# Glycine max LOC100807722 – Aldo_ket_red domain-containing protein

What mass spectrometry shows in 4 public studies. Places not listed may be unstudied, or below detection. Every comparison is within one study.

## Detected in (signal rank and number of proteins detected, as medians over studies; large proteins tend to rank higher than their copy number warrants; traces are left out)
tofu  no. 500 of 1300 (1 study)
root  no. 1900 of 5500 (1 study)
alternative protein food  no. 1800 of 4300 (1 study)
seed  no. 1700 of 3500 (1 study)